## VMA5 (V-type proton ATPase subunit C), Candida albicans

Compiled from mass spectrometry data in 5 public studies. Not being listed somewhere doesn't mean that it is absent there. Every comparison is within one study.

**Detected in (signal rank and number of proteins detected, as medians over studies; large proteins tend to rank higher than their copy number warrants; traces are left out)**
- cultured cells: #1100 of 3600 (3 studies, 240 to 1100)
- bone marrow-derived macrophages (Mus musculus with Candida albicans): #2500 of 9300 (1 study)

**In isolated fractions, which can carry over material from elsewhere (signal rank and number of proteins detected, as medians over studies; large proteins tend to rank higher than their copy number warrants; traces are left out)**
- cultured cells, mitochondria: #220 of 2000 (1 study)